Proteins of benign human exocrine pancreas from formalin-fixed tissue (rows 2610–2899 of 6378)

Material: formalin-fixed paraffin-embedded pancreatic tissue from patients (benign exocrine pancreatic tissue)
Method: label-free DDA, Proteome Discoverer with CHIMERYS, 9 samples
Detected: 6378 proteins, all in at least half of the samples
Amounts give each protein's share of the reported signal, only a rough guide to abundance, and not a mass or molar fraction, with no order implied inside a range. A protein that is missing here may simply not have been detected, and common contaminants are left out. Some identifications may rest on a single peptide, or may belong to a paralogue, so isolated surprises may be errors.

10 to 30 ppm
Gene name	Description
AARSD1	Alanyl-tRNA editing protein Aarsd1
ABCF2	ATP-binding cassette sub-family F member 2
ACACA	Acetyl-CoA carboxylase 1
ADNP	Activity-dependent neuroprotector homeobox protein
AFM	Afamin
AKR1C2	Aldo-keto reductase family 1 member C2
ALDH1L1	Cytosolic 10-formyltetrahydrofolate dehydrogenase
ALG11	GDP-Man:Man(3)GlcNAc(2)-PP-Dol alpha-1,2-mannosyltransferase
ALG6	Dolichyl pyrophosphate Man9GlcNAc2 alpha-1,3-glucosyltransferase
APOD	Apolipoprotein D
APOL2	Apolipoprotein L2
ARAF	Serine/threonine-protein kinase A-Raf
ARF5	ADP-ribosylation factor 5
ARG1	Arginase-1
ARMH3	Armadillo-like helical domain-containing protein 3
ARRB2	Beta-arrestin-2
ASPH	Aspartyl/asparaginyl beta-hydroxylase
ASPSCR1	Tether containing UBX domain for GLUT4
ATG5	Autophagy protein 5
ATL1	Atlastin-1
ATP5MJ	ATP synthase F(0) complex subunit j, mitochondrial
BDH1	D-beta-hydroxybutyrate dehydrogenase, mitochondrial
BLOC1S1	Biogenesis of lysosome-related organelles complex 1 subunit 1
BST1	ADP-ribosyl cyclase/cyclic ADP-ribose hydrolase 2
C1QTNF5	Complement C1q tumor necrosis factor-related protein 5
C2CD4C	C2 calcium-dependent domain-containing protein 4C
CAB39L	Calcium-binding protein 39-like
CAMP	Cathelicidin antimicrobial peptide
CC2D1A	Coiled-coil and C2 domain-containing protein 1A
CCDC90B	Coiled-coil domain-containing protein 90B, mitochondrial
CD99	CD99 antigen
CDH17	Cadherin-17
CEPT1	Choline/ethanolaminephosphotransferase 1
CERS2	Ceramide synthase 2
CHCHD6	MICOS complex subunit MIC25
CHMP1A	Charged multivesicular body protein 1a
CHMP1B	Charged multivesicular body protein 1b
CKMT1A	Creatine kinase U-type, mitochondrial
CLPTM1	Putative lipid scramblase CLPTM1
CLYBL	Citramalyl-CoA lyase, mitochondrial
COG2	Conserved oligomeric Golgi complex subunit 2
COG7	Conserved oligomeric Golgi complex subunit 7
COQ6	Ubiquinone biosynthesis monooxygenase COQ6, mitochondrial
CORO7	Coronin-7
COX11	Cytochrome c oxidase assembly protein COX11, mitochondrial
COX7A2L	Cytochrome c oxidase subunit 7A2-like, mitochondrial
CPS1	Carbamoyl-phosphate synthase [ammonia], mitochondrial
CTPS1	CTP synthase 1
CUL4B	Cullin-4B
DDX21	Nucleolar RNA helicase 2
DFFA	DNA fragmentation factor subunit alpha
DHX57	Putative ATP-dependent RNA helicase DHX57
DLG1	Disks large homolog 1
DMAC2	Distal membrane-arm assembly complex protein 2
DNAJB4	DnaJ homolog subfamily B member 4
DNAJC5	DnaJ homolog subfamily C member 5
DPYD	Dihydropyrimidine dehydrogenase [NADP(+)]
DPYSL5	Dihydropyrimidinase-related protein 5
EIF4EBP1	Eukaryotic translation initiation factor 4E-binding protein 1
EIPR1	EARP and GARP complex-interacting protein 1
ELAC2	Zinc phosphodiesterase ELAC protein 2
ELOB	Elongin-B
EMC8	ER membrane protein complex subunit 8
EMILIN2	EMILIN-2
EML1	Echinoderm microtubule-associated protein-like 1
ENO3	Beta-enolase
EPN1	Epsin-1
EPS8L1	Epidermal growth factor receptor kinase substrate 8-like protein 1
ERAP2	Endoplasmic reticulum aminopeptidase 2
ERC1	ELKS/Rab6-interacting/CAST family member 1
ESRP1	Epithelial splicing regulatory protein 1
ESRP2	Epithelial splicing regulatory protein 2
EXOC8	Exocyst complex component 8
FABP3	Fatty acid-binding protein, heart
FAP	Prolyl endopeptidase FAP
FKBP10	Peptidyl-prolyl cis-trans isomerase FKBP10
FLAD1	FAD synthase
FMOD	Fibromodulin
FN3K	Fructosamine-3-kinase
GABARAPL2	Gamma-aminobutyric acid receptor-associated protein-like 2
GALNS	N-acetylgalactosamine-6-sulfatase
GAPVD1	GTPase-activating protein and VPS9 domain-containing protein 1
GAR1	H/ACA ribonucleoprotein complex subunit 1
GFM2	Ribosome-releasing factor 2, mitochondrial
GLUL	Glutamine synthetase
GOLGA4	Golgin subfamily A member 4
GOLGA8O	Golgin subfamily A member 8O
GOLM2	Protein GOLM2
GOLPH3L	Golgi phosphoprotein 3-like
GOLT1B	Vesicle transport protein GOT1B
GPD1	Glycerol-3-phosphate dehydrogenase [NAD(+)], cytoplasmic
GPR108	Protein GPR108
GPR89B	Golgi pH regulator B
GPT2	Alanine aminotransferase 2
GPX3	Glutathione peroxidase 3
GSTT2B	Glutathione S-transferase theta-2B
GUK1	Guanylate kinase
GYS1	Glycogen [starch] synthase, muscle
H1-1	Histone H1.1
HDGFL2	Hepatoma-derived growth factor-related protein 2
HK2	Hexokinase-2
HMGB3	High mobility group protein B3
HRG	Histidine-rich glycoprotein
HSD17B2	17-beta-hydroxysteroid dehydrogenase type 2
HSP90B2P	Putative endoplasmin-like protein
HTT	Huntingtin
IER3IP1	Immediate early response 3-interacting protein 1
IGBP1	Immunoglobulin-binding protein 1
IGF2BP2	Insulin-like growth factor 2 mRNA-binding protein 2
IGFBP7	Insulin-like growth factor-binding protein 7
IGHG4	Immunoglobulin heavy constant gamma 4
IGHV3-7	Immunoglobulin heavy variable 3-7
IGKV1-33	Immunoglobulin kappa variable 1-33
INA	Alpha-internexin
INF2	Inverted formin-2
INTS3	Integrator complex subunit 3
ISCU	Iron-sulfur cluster assembly enzyme ISCU
ITGAM	Integrin alpha-M
JAM3	Junctional adhesion molecule C
JCHAIN	Immunoglobulin J chain
KHDRBS3	KH domain-containing, RNA-binding, signal transduction-associated protein 3
KIAA2013	Uncharacterized protein KIAA2013
KIF1A	Kinesin-like protein KIF1A
KIF21A	Kinesin-like protein KIF21A
LACTB2	Endoribonuclease LACTB2
LARS2	Leucine--tRNA ligase, mitochondrial
LDHAL6B	L-lactate dehydrogenase A-like 6B
LEMD2	LEM domain-containing protein 2
LIN7C	Protein lin-7 homolog C
LMO7	LIM domain only protein 7
LRSAM1	E3 ubiquitin-protein ligase LRSAM1
LSM2	U6 snRNA-associated Sm-like protein LSm2
LXN	Latexin
M6PR	Cation-dependent mannose-6-phosphate receptor
MAN1A2	Mannosyl-oligosaccharide 1,2-alpha-mannosidase IB
MAN2B2	Epididymis-specific alpha-mannosidase
MAPK13	Mitogen-activated protein kinase 13
MAPK8IP3	C-Jun-amino-terminal kinase-interacting protein 3
MARS2	Methionine--tRNA ligase, mitochondrial
MCU	Calcium uniporter protein, mitochondrial
ME3	NADP-dependent malic enzyme, mitochondrial
METTL16	RNA N(6)-adenosine-methyltransferase METTL16
MFAP5	Microfibrillar-associated protein 5
MMAB	Corrinoid adenosyltransferase MMAB
MMP9	Matrix metalloproteinase-9
MON1B	Vacuolar fusion protein MON1 homolog B
MPP1	55 kDa erythrocyte membrane protein
MRPL37	Large ribosomal subunit protein mL37
MRPL38	Large ribosomal subunit protein mL38
MRPL4	Large ribosomal subunit protein uL4m
MRPL44	Large ribosomal subunit protein mL44
MRPS10	Small ribosomal subunit protein uS10m
MRPS2	Small ribosomal subunit protein uS2m
MSRA	Mitochondrial peptide methionine sulfoxide reductase
MTHFS	5-formyltetrahydrofolate cyclo-ligase
MTOR	Serine/threonine-protein kinase mTOR
MTUS1	Microtubule-associated tumor suppressor 1
MUC16	Mucin-16
MUC5B	Mucin-5B
MXD3	Max dimerization protein 3
MXRA7	Matrix-remodeling-associated protein 7
MYD88	Myeloid differentiation primary response protein MyD88
MYEF2	Myelin expression factor 2
MYG1	MYG1 exonuclease
NAE1	NEDD8-activating enzyme E1 regulatory subunit
NCBP1	Nuclear cap-binding protein subunit 1
NECAP1	Adaptin ear-binding coat-associated protein 1
NEFM	Neurofilament medium polypeptide
NMNAT1	Nicotinamide/nicotinic acid mononucleotide adenylyltransferase 1
NMRAL1	NmrA-like family domain-containing protein 1
NPEPL1	Probable aminopeptidase NPEPL1
NT5C	5'(3')-deoxyribonucleotidase, cytosolic type
NT5C3A	Cytosolic 5'-nucleotidase 3A
NT5E	5'-nucleotidase
NUBP2	Cytosolic Fe-S cluster assembly factor NUBP2
NUDT16L1	Tudor-interacting repair regulator protein
NUP88	Nuclear pore complex protein Nup88
OAS3	2'-5'-oligoadenylate synthase 3
OGA	Protein O-GlcNAcase
OGT	UDP-N-acetylglucosamine--peptide N-acetylglucosaminyltransferase 110 kDa subunit
OLFM4	Olfactomedin-4
OLFML1	Olfactomedin-like protein 1
P3H3	Prolyl 3-hydroxylase 3
PCSK2	Neuroendocrine convertase 2
PDK3	[Pyruvate dehydrogenase (acetyl-transferring)] kinase isozyme 3, mitochondrial
PDLIM2	PDZ and LIM domain protein 2
PGLYRP2	N-acetylmuramoyl-L-alanine amidase
PHF5A	PHD finger-like domain-containing protein 5A
PHYHD1	Phytanoyl-CoA dioxygenase domain-containing protein 1
PISD	Phosphatidylserine decarboxylase proenzyme, mitochondrial
PKLR	Pyruvate kinase PKLR
PLCB4	1-phosphatidylinositol 4,5-bisphosphate phosphodiesterase beta-4
PLCG1	1-phosphatidylinositol 4,5-bisphosphate phosphodiesterase gamma-1
PLSCR1	Phospholipid scramblase 1
PNPLA4	Patatin-like phospholipase domain-containing protein 4
PODXL	Podocalyxin
POFUT2	GDP-fucose protein O-fucosyltransferase 2
POLDIP2	Polymerase delta-interacting protein 2
POLR1C	DNA-directed RNA polymerases I and III subunit RPAC1
POLR2K	DNA-directed RNA polymerases I, II, and III subunit RPABC4
PON2	Serum paraoxonase/arylesterase 2
PPAT	Amidophosphoribosyltransferase
PPM1B	Protein phosphatase 1B
PPP2R1B	Serine/threonine-protein phosphatase 2A 65 kDa regulatory subunit A beta isoform
PPP6R3	Serine/threonine-protein phosphatase 6 regulatory subunit 3
PRKAR2B	cAMP-dependent protein kinase type II-beta regulatory subunit
PRKG1	cGMP-dependent protein kinase 1
PRPF40A	Pre-mRNA-processing factor 40 homolog A
PRUNE1	Exopolyphosphatase PRUNE1
PXDN	Peroxidasin homolog
PZP	Pregnancy zone protein
RAB13	Ras-related protein Rab-13
RAB2B	Ras-related protein Rab-2B
RAB3GAP1	Rab3 GTPase-activating protein catalytic subunit
RAE1	mRNA export factor RAE1
RALA	Ras-related protein Ral-A
RALGAPB	Ral GTPase-activating protein subunit beta
RASA1	Ras GTPase-activating protein 1
RB1	Retinoblastoma-associated protein
RBKS	Ribokinase
RBM15	RNA-binding protein 15
RBM26	RNA-binding protein 26
RBM47	RNA-binding protein 47
RDH13	Retinol dehydrogenase 13
REEP6	Receptor expression-enhancing protein 6
REG1B	Lithostathine-1-beta
REXO2	Oligoribonuclease, mitochondrial
RIGI	Antiviral innate immune response receptor RIG-I
RMDN2	Regulator of microtubule dynamics protein 2
RPA2	Replication protein A 32 kDa subunit
RPS6KA2	Ribosomal protein S6 kinase alpha-2
RRAGB	Ras-related GTP-binding protein B
RRS1	Ribosome biogenesis regulatory protein homolog
RUFY2	RUN and FYVE domain-containing protein 2
S100A16	Protein S100-A16
SAFB2	Scaffold attachment factor B2
SAMD1	Sterile alpha motif domain-containing protein 1
SAP18	Histone deacetylase complex subunit SAP18
SARG	Specifically androgen-regulated gene protein
SCAMP1	Secretory carrier-associated membrane protein 1
SCFD2	Sec1 family domain-containing protein 2
SCYL2	SCY1-like protein 2
SDHC	Succinate dehydrogenase cytochrome b560 subunit, mitochondrial
SEC24B	Protein transport protein Sec24B
SELENOT	Thioredoxin reductase-like selenoprotein T
SF3B6	Splicing factor 3B subunit 6
SGSH	N-sulphoglucosamine sulphohydrolase
SLIT1	Slit homolog 1 protein
SMAP2	Stromal membrane-associated protein 2
SNX30	Sorting nexin-30
SORBS1	Sorbin and SH3 domain-containing protein 1
SRP14	Signal recognition particle 14 kDa protein
SRRM1	Serine/arginine repetitive matrix protein 1
STRN3	Striatin-3
STUB1	E3 ubiquitin-protein ligase CHIP
STX7	Syntaxin-7
STXBP5	Syntaxin-binding protein 5
SYTL1	Synaptotagmin-like protein 1
TAF15	TATA-binding protein-associated factor 2N
TBC1D9B	TBC1 domain family member 9B
TCEAL5	Transcription elongation factor A protein-like 5
THEMIS2	Protein THEMIS2
TIA1	Cytotoxic granule associated RNA binding protein TIA1
TIMP1	Metalloproteinase inhibitor 1
TMC4	Voltage-gated chloride channel TMC4
TMED6	Transmembrane emp24 domain-containing protein 6
TMEM14C	Transmembrane protein 14C
TMEM163	Transmembrane protein 163
TMT1B	Thiol S-methyltransferase TMT1B
TPM2	Tropomyosin beta chain
TRABD	TraB domain-containing protein
TRAPPC4	Trafficking protein particle complex subunit 4
TRAPPC6B	Trafficking protein particle complex subunit 6B
TRMT1L	tRNA (guanine(27)-N(2))-dimethyltransferase
TRNT1	CCA tRNA nucleotidyltransferase 1, mitochondrial
TWF1	Twinfilin-1
TXN2	Thioredoxin, mitochondrial
TXNL4A	Thioredoxin-like protein 4A
UAP1L1	UDP-N-acetylhexosamine pyrophosphorylase-like protein 1
UBE4A	Ubiquitin conjugation factor E4 A
UTP18	U3 small nucleolar RNA-associated protein 18 homolog
VAV2	Guanine nucleotide exchange factor VAV2
VTI1B	Vesicle transport through interaction with t-SNAREs homolog 1B
VWA1	von Willebrand factor A domain-containing protein 1
WASF2	Actin-binding protein WASF2
WASH2P	WAS protein family homolog 2
WASL	Actin nucleation-promoting factor WASL
WBP11	WW domain-binding protein 11
ZFPL1	Zinc finger protein-like 1
ZNF687	Zinc finger protein 687